## Putative periplasmic protease (BT_0154) in Bacteroides thetaiotaomicron

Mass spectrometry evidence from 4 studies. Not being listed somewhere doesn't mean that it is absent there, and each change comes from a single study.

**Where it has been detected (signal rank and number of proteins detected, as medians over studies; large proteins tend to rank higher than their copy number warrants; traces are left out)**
* cultured cells | rank 1100 of 1900 (1 study)

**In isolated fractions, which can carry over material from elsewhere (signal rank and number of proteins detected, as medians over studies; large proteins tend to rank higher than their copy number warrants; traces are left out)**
* cultured cells, membranes | rank 620 of 3200 (1 study)

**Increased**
* glucose-6-phosphate dehydrogenase (BT1221) deletion vs wild type — outer membrane vesicles from cultures of Bacteroides thetaiotaomicron VPI-5482 — 2.8-fold (n=5)
* BT1221 (G6PDH) deletion vs wild type — whole cells of Bacteroides thetaiotaomicron VPI-5482 — 1.5-fold (n=6)
* rokA (glucokinase) deletion vs wild type — whole cells of Bacteroides thetaiotaomicron VPI-5482 — 1.9-fold (n=5)

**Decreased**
* egg-white protein vs glucose as sole carbon source — Bacteroides thetaiotaomicron VPI-5482 cultures in minimal medium — 2.4-fold (n=3)
* mucin vs glucose as sole carbon source — Bacteroides thetaiotaomicron VPI-5482 cultures in minimal medium — 2-fold (n=3)